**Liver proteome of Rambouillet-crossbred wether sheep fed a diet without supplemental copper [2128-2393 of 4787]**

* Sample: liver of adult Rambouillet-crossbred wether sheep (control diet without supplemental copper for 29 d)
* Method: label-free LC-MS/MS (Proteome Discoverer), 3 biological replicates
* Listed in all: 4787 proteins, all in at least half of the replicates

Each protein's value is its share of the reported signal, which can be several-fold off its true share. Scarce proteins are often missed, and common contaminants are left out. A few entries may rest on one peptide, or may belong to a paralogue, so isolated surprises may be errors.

JEQ12_016984 (MD-2-related lipid-recognition domain-containing protein): 19 ppm; HDHD2 (Haloacid dehalogenase like hydrolase domain containing 2): 19 ppm; JEQ12_012940 (FAD/NAD(P)-binding domain-containing protein): 19 ppm; JEQ12_008561 (Ubiquitin-like modifier-activating enzyme ATG7): 19 ppm; NIF3L1 (NIF3-like protein 1): 19 ppm; GOSR2 (Golgi SNAP receptor complex member 2): 19 ppm; C8B (Complement C8 beta chain): 19 ppm; JEQ12_000772 (Peroxisomal biogenesis factor 11 beta): 19 ppm; W5Q831 (Destrin, actin depolymerizing factor): 19 ppm; POLDIP2 (DNA polymerase delta interacting protein 2): 19 ppm; JEQ12_018217 (Kuzbanian protein homolog): 19 ppm; COX15 (COX15 homolog, cytochrome c oxidase assembly protein (yeast)): 19 ppm; JEQ12_015170 (Aminopeptidase P N-terminal domain-containing protein): 19 ppm; JEQ12_002552 (Uncharacterized protein): 19 ppm; BDH2 (3-hydroxybutyrate dehydrogenase 2): 19 ppm; EARS2 (Probable glutamate--tRNA ligase, mitochondrial): 19 ppm; JEQ12_000892 (Protein S100): 19 ppm; SCARB1 (Scavenger receptor class B member 1): 19 ppm; SNRPD2 (Small nuclear ribonucleoprotein Sm D2): 19 ppm; ALDH18A1 (Delta-1-pyrroline-5-carboxylate synthase): 19 ppm; GK5 (Putative glycerol kinase 5): 19 ppm; JEQ12_008466 (Dystroglycan 1): 19 ppm; TRAM1 (Translocating chain-associated membrane protein): 19 ppm; JEQ12_003177 (Rabankyrin-5): 19 ppm; JEQ12_002758 (SUI1 domain-containing protein): 19 ppm.
JEQ12_000445 (Leucine-rich repeat-containing protein 40): 19 ppm; ovar (MHC class I antigen): 19 ppm; ENOPH1 (Enolase-phosphatase E1): 19 ppm; JEQ12_000171 (NADH dehydrogenase [ubiquinone] iron-sulfur protein 5): 19 ppm; W5P090 (BolA family member 2): 19 ppm; JEQ12_004171 (Threonine synthase N-terminal domain-containing protein): 19 ppm; NASP (Nuclear autoantigenic sperm protein): 19 ppm; PPCDC (Phosphopantothenoylcysteine decarboxylase): 19 ppm; JEQ12_014553 (Arf-GAP with GTPase, ANK repeat and PH domain-containing protein 2): 18 ppm; LOC101115576 (Serpin A3-5): 18 ppm; JEQ12_002694 (Dual specificity protein phosphatase): 18 ppm; JEQ12_010752 (SAP domain-containing protein): 18 ppm; NUDT16 (U8 snoRNA-decapping enzyme): 18 ppm; DIABLO (Direct IAP-binding protein with low pI): 18 ppm; LSM8 (U6 snRNA-associated Sm-like protein LSm8): 18 ppm; A0A6P3EDV0 (NADH dehydrogenase [ubiquinone] 1 subunit C1, mitochondrial): 18 ppm; JEQ12_016438 (60S ribosomal protein L36): 18 ppm; JEQ12_007561 (Crk-like protein): 18 ppm; TRNT1 (CCA tRNA nucleotidyltransferase 1, mitochondrial): 18 ppm; RPE (Ribulose-phosphate 3-epimerase): 18 ppm; JEQ12_012428 (Ubiquitin domain-containing protein UBFD1): 18 ppm; JEQ12_017869 (Rab-GAP TBC domain-containing protein): 18 ppm; NDUFA6 (NADH dehydrogenase [ubiquinone] 1 alpha subcomplex subunit 6): 18 ppm; LDHA (L-lactate dehydrogenase): 18 ppm; JEQ12_001390 (Glycosyl transferase CAP10 domain-containing protein): 18 ppm.
CHMP4B (Charged multivesicular body protein 4B): 18 ppm; CAPRIN1 (Cell cycle associated protein 1): 18 ppm; JEQ12_003605 (Golgi resident protein GCP60): 18 ppm; JEQ12_004008 (Sushi domain-containing protein): 18 ppm; S100A4 (Protein S100): 18 ppm; LRRFIP1 (LRR binding FLII interacting protein 1): 18 ppm; JEQ12_005336 (Cytochrome P450): 18 ppm; JEQ12_003399 (Peripheral-type benzodiazepine receptor-associated protein 1): 18 ppm; JEQ12_017717 (Receptor expression-enhancing protein): 18 ppm; JEQ12_018148 (40S ribosomal protein S29): 18 ppm; TMEM33 (Transmembrane protein 33): 18 ppm; DNAJC12 (DnaJ heat shock protein family (Hsp40) member C12): 18 ppm; LOC101113317 (Inositol 1,4,5-trisphosphate receptor): 18 ppm; JEQ12_007586 (Ubiquitin recognition factor in ER-associated degradation protein 1): 18 ppm; JEQ12_016316 (Ig-like domain-containing protein): 18 ppm; COQ3 (Ubiquinone biosynthesis O-methyltransferase, mitochondrial): 18 ppm; TPD52L2 (TPD52 like 2): 18 ppm; ND2 (NADH-ubiquinone oxidoreductase chain 2): 18 ppm; CDC5L (Cell division cycle 5 like): 18 ppm; JEQ12_018334 (trans-L-3-hydroxyproline dehydratase): 18 ppm; JEQ12_002522 (E3 ubiquitin-protein ligase RNF213): 18 ppm; BNIP1 (BCL2 interacting protein 1): 18 ppm; JEQ12_003308 (Myosin ID): 18 ppm; JEQ12_000568 (Calponin): 18 ppm; JEQ12_019711 (CTP synthase): 18 ppm.
JEQ12_008624 (Tr-type G domain-containing protein): 18 ppm; JEQ12_000810 (threonine--tRNA ligase): 18 ppm; JEQ12_015209 (Arf-GAP domain-containing protein): 18 ppm; JEQ12_008717 (Copper transport protein): 18 ppm; JEQ12_017558 (RRM domain-containing protein): 18 ppm; JEQ12_011709 (RRM domain-containing protein): 18 ppm; OSTC (Oligosaccharyltransferase complex subunit): 17 ppm; W5NQT7 (Acyl carrier protein): 17 ppm; JEQ12_020073 (Gap junction protein): 17 ppm; PLOD3 (procollagen-lysine 5-dioxygenase): 17 ppm; JCHAIN (Joining chain of multimeric IgA and IgM): 17 ppm; USE1 (Vesicle transport protein USE1): 17 ppm; CREG1 (Cellular repressor of E1A stimulated genes 1): 17 ppm; JEQ12_016991 (Ras GTPase-activating protein-binding protein 1): 17 ppm; JEQ12_014879 (Glycogen [starch] synthase): 17 ppm; TMEM126A (Transmembrane protein 126A): 17 ppm; KIAA1217 (KIAA1217 ortholog): 17 ppm; JEQ12_000400 (Nuclear factor 1): 17 ppm; JEQ12_017882 (Ubiquitin-like domain-containing protein): 17 ppm; JEQ12_007356 (Ras-related protein Rab-35): 17 ppm; JEQ12_006359 (Protein phosphatase methylesterase 1): 17 ppm; W5QGZ7 (Trans-golgi network protein 2): 17 ppm; JEQ12_018639 (tRNA (guanine(10)-N2)-methyltransferase homolog): 17 ppm; GMPS (GMP synthase (glutamine-hydrolyzing)): 17 ppm; JEQ12_004968 (End-binding protein 1): 17 ppm.
ESYT1 (Extended synaptotagmin 1): 17 ppm; JEQ12_000322 (Epidermal growth factor receptor substrate 15): 17 ppm; ABLIM1 (Actin binding LIM protein 1): 17 ppm; JEQ12_006483 (Tetraspanin): 17 ppm; JEQ12_003916 (Torsin-1A-interacting protein 1): 17 ppm; NFU1 (NFU1 iron-sulfur cluster scaffold homolog, mitochondrial): 17 ppm; LOC101112688 (Spectrin alpha chain, erythrocytic 1): 17 ppm; JEQ12_020194 (Methyl-CpG-binding protein 2): 17 ppm; JEQ12_011567 (Amine oxidase domain-containing protein): 17 ppm; DNAJB2 (DnaJ heat shock protein family (Hsp40) member B2): 17 ppm; JEQ12_001814 (J domain-containing protein): 17 ppm; JEQ12_008388 (Inter-alpha-trypsin inhibitor heavy chain H3): 17 ppm; PEX11A (Peroxisomal biogenesis factor 11 alpha): 17 ppm; JEQ12_002972 (ATP synthase mitochondrial F1 complex assembly factor 2): 17 ppm; JEQ12_005979 (RNA helicase): 17 ppm; JEQ12_018868 (HBS1-like protein): 17 ppm; IFI44L (Interferon induced protein 44 like): 17 ppm, seen in 2 of 3; JEQ12_004507 (Casein kinase II subunit alpha): 17 ppm; LOC101116024 (Arylsulfatase D): 17 ppm; JEQ12_001688 (Alpha/beta hydrolase fold-3 domain-containing protein): 17 ppm; SRSF9 (Serine and arginine rich splicing factor 9): 17 ppm; JEQ12_014522 (N-acetylglucosamine-6-sulfatase): 17 ppm; UBE2G2 (Ubiquitin conjugating enzyme E2 G2): 17 ppm; JEQ12_003506 (Uncharacterized protein): 17 ppm; JEQ12_001068 (Peroxisomal biogenesis factor 19): 17 ppm.
JEQ12_014824 (Dynamin-1-like protein): 17 ppm; LOC101103111 (vesicle-fusing ATPase): 17 ppm; JEQ12_005559 (Uncharacterized protein): 16 ppm; JEQ12_017855 (Pyruvate kinase): 16 ppm; RHBG (Rh family B glycoprotein): 16 ppm; PDK2 (Protein-serine/threonine kinase): 16 ppm; JEQ12_000838 (Myosin tail domain-containing protein): 16 ppm; TATDN1 (TatD DNase domain containing 1): 16 ppm; JEQ12_010036 (t-SNARE coiled-coil homology domain-containing protein): 16 ppm; JEQ12_007341 (2'-5' oligoadenylate synthase): 16 ppm; JEQ12_018130 (Uncharacterized protein): 16 ppm; SDF2L1 (Stromal cell derived factor 2 like 1): 16 ppm; JEQ12_018419 (Hepatic sodium/bile acid cotransporter): 16 ppm; JEQ12_005942 (Ig-like domain-containing protein): 16 ppm; PRMT5 (Protein arginine N-methyltransferase 5): 16 ppm; JEQ12_005280 (serine--tRNA ligase): 16 ppm; JEQ12_011404 (Tetraspanin): 16 ppm; JEQ12_007197 (Serine/threonine-protein phosphatase PGAM5, mitochondrial): 16 ppm; JEQ12_013207 (Store-operated calcium entry-associated regulatory factor): 16 ppm; JEQ12_012832 (Egl nine homolog 1): 16 ppm; RABGGTA (Geranylgeranyl transferase type-2 subunit alpha): 16 ppm; MYH9 (Myosin heavy chain 9): 16 ppm, seen in 2 of 3; JEQ12_019948 (Structural maintenance of chromosomes protein): 16 ppm; JEQ12_007307 (Heat shock protein beta-8): 16 ppm; ITGAV (Integrin subunit alpha V): 16 ppm.
THUMPD1 (THUMP domain containing 1): 16 ppm; JEQ12_007289 (GPN-loop GTPase 3): 16 ppm; JEQ12_013760 (Serine/threonine-protein phosphatase): 16 ppm; JEQ12_005166 (ATP-dependent RNA helicase TDRD12): 16 ppm; JEQ12_019615 (Sulfatase N-terminal domain-containing protein): 16 ppm; SRSF7 (Serine and arginine rich splicing factor 7): 16 ppm; DARS1 (Aspartate--tRNA ligase, cytoplasmic): 16 ppm; JEQ12_020478 (WD repeat-containing protein 44): 16 ppm; LOC101118120 (Protein transport protein sec16): 16 ppm; LOC101120208 (Protein S100-A10): 16 ppm; RAD23A (UV excision repair protein RAD23): 16 ppm; JEQ12_004357 (Sialoadhesin): 16 ppm; JEQ12_016148 (Phylloquinone omega-hydroxylase CYP4F2-like): 16 ppm; JEQ12_019443 (ER membrane protein complex subunit 2): 16 ppm; JEQ12_008391 (Signal peptidase complex subunit 1): 16 ppm; JEQ12_017982 (Ribonuclease A-domain domain-containing protein): 16 ppm; SELENOT (Selenoprotein T): 16 ppm; JEQ12_002655 (Glycylpeptide N-tetradecanoyltransferase): 16 ppm; TARDBP (TAR DNA-binding protein 43): 16 ppm; JEQ12_018081 (Protein FAM98B): 15 ppm; JEQ12_007502 (Ig-like domain-containing protein): 15 ppm; JEQ12_011520 (unspecific monooxygenase): 15 ppm; KIF5B (Kinesin-like protein): 15 ppm; JEQ12_008752 (Transmembrane protein 245): 15 ppm; JEQ12_019414 (MARVEL domain-containing protein): 15 ppm.
JEQ12_020180 (Glucose-6-phosphate 1-dehydrogenase): 15 ppm; JEQ12_012498 (Major vault protein): 15 ppm; JEQ12_014751 (DCC-interacting protein 13-beta): 15 ppm; JEQ12_012970 (NAD(+) diphosphatase): 15 ppm; MAGT1 (Magnesium transporter 1): 15 ppm; JEQ12_016014 (Transferase CAF17, mitochondrial): 15 ppm; JEQ12_014797 (Thioredoxin domain-containing protein): 15 ppm; TAT (Tyrosine aminotransferase): 15 ppm; JEQ12_012591 (Uncharacterized protein): 15 ppm; LAMB1 (Laminin subunit beta 1): 15 ppm; JEQ12_009312 (RNA helicase): 15 ppm; TIMM10 (Mitochondrial import inner membrane translocase subunit): 15 ppm; JEQ12_002601 (Ig-like domain-containing protein): 15 ppm; JEQ12_012538 (Uncharacterized protein): 15 ppm; JEQ12_016087 (Uncharacterized protein): 15 ppm; JEQ12_011026 (Sialate O-acetylesterase domain-containing protein): 15 ppm; JEQ12_002325 (cysteine--tRNA ligase): 15 ppm; JEQ12_011267 (PSP proline-rich domain-containing protein): 15 ppm; HACD2 (Very-long-chain (3R)-3-hydroxyacyl-CoA dehydratase): 15 ppm; JEQ12_012564 (phosphoserine phosphatase): 15 ppm; PTRHD1 (aminoacyl-tRNA hydrolase): 15 ppm; SNU13 (Ribonucloprotein): 15 ppm; DSG2 (Desmoglein 2): 15 ppm; JEQ12_008746 (Paralemmin-2): 15 ppm; JEQ12_016439 (MICOS complex subunit MIC13): 15 ppm.
NUB1 (Negative regulator of ubiquitin like proteins 1): 15 ppm; JEQ12_004600 (cysteine desulfurase): 15 ppm; JEQ12_004006 (Sushi domain-containing protein): 15 ppm; Q7M331 (Protein kinase C inhibitor KCIP-1 isoform eta): 15 ppm; W5PLN5 (V-SNARE coiled-coil homology domain-containing protein): 15 ppm; JEQ12_000906 (S100/CaBP-9k-type calcium binding subdomain domain-containing protein): 15 ppm; CFAP46 (Cilia and flagella associated protein 46): 15 ppm; JEQ12_009610 (N-myc-interactor): 15 ppm; CHCHD4 (Coiled-coil-helix-coiled-coil-helix domain containing 4): 15 ppm; JEQ12_008991 (Alpha-1,3/1,6-mannosyltransferase ALG2): 15 ppm; JEQ12_017247 (Serine/threonine-protein phosphatase): 15 ppm; JEQ12_002362 (Protein kinase C alpha type): 15 ppm; JEQ12_012235 (Glycerol-3-phosphate phosphatase): 14 ppm; TUBA8 (Tubulin alpha chain): 14 ppm; JEQ12_005474 (THIF-type NAD/FAD binding fold domain-containing protein): 14 ppm; JEQ12_006511 (ADP-ribosylation factor GTPase-activating protein 2): 14 ppm; JEQ12_016340 (Histone-arginine methyltransferase CARM1): 14 ppm; STX7 (Syntaxin 7): 14 ppm; JEQ12_015105 (Uncharacterized protein): 14 ppm; JEQ12_004441 (Proteasomal ubiquitin receptor ADRM1): 14 ppm; Class (MHC class I molecule): 14 ppm, seen in 2 of 3; JEQ12_019824 (ZZ-type domain-containing protein): 14 ppm; JEQ12_015213 (Malonyl-CoA:ACP transacylase (MAT) domain-containing protein): 14 ppm; SERPINF2 (Serpin family F member 2): 14 ppm; JEQ12_013217 (Serine/threonine-protein phosphatase): 14 ppm.
JEQ12_020238 (Chloride intracellular channel protein 2): 14 ppm; JEQ12_007735 (Guanosine-3',5'-bis(diphosphate) 3'-pyrophosphohydrolase MESH1): 14 ppm; JEQ12_015142 (SUN domain-containing protein): 14 ppm; PTPN11 (Tyrosine-protein phosphatase non-receptor type): 14 ppm; LSM3 (U6 snRNA-associated Sm-like protein LSm3): 14 ppm; W5PKJ4 (Coiled-coil-helix-coiled-coil-helix domain containing 2): 14 ppm; ATP2B1 (Calcium-transporting ATPase): 14 ppm; JEQ12_011122 (Cytochrome b5 heme-binding domain-containing protein): 14 ppm; JEQ12_002343 (Cullin family profile domain-containing protein): 14 ppm; CHMP6 (Charged multivesicular body protein 6): 14 ppm; JEQ12_013265 (Indoleamine 2,3-dioxygenase 2): 14 ppm; JEQ12_009932 (Calcium-binding protein 39): 14 ppm; W5Q6S6 (Sulfhydryl oxidase): 14 ppm; JEQ12_013355 (UDP-N-acetylhexosamine pyrophosphorylase-like protein 1): 14 ppm; TM6SF1 (Transmembrane 6 superfamily member 1): 14 ppm; W5P382 (Zinc binding alcohol dehydrogenase domain containing 2): 14 ppm; JEQ12_012710 (Casein kinase substrate phosphoprotein PP28 domain-containing protein): 14 ppm; JEQ12_017635 (Transmembrane anterior posterior transformation protein 1 homolog): 14 ppm; W5P052 (Immediate early response 3-interacting protein 1): 14 ppm; JEQ12_002879 (Coatomer subunit zeta): 14 ppm; JEQ12_013526 (TGFBR3/Endoglin-like N-terminal domain-containing protein): 14 ppm; CRELD1 (protein disulfide-isomerase): 14 ppm; B9VGZ5 (Reticulon): 14 ppm; JEQ12_010840 (Serpin domain-containing protein): 14 ppm; SHFL (Shiftless antiviral inhibitor of ribosomal frameshifting): 14 ppm.
JEQ12_001548 (eIF-2B GDP-GTP exchange factor subunit epsilon): 14 ppm; LOC101122940 (Alpha-2-macroglobulin): 14 ppm; W5QD02 (Transmembrane 9 superfamily member): 14 ppm; JEQ12_015630 (Uncharacterized protein): 14 ppm; JEQ12_017051 (NudC domain-containing protein 2): 14 ppm; JEQ12_007828 (Isocitrate dehydrogenase): 14 ppm; JEQ12_016640 (Alpha-1,3-mannosyl-glycoprotein 2-beta-N-acetylglucosaminyltransferase): 14 ppm; JEQ12_018815 (5'-nucleotidase): 14 ppm; EIF2B1 (Translation initiation factor eIF-2B subunit alpha): 14 ppm; W5PDZ5 (Dehydrogenase/reductase X-linked): 14 ppm; JEQ12_014347 (Tensin-2): 14 ppm; JEQ12_012968 (ZP domain-containing protein): 14 ppm; LOC101107266 (Charged multivesicular body protein 3): 14 ppm; JEQ12_002953 (mitogen-activated protein kinase kinase): 14 ppm; EEF1E1 (Eukaryotic translation elongation factor 1 epsilon 1): 14 ppm; PKP2 (Plakophilin 2): 14 ppm.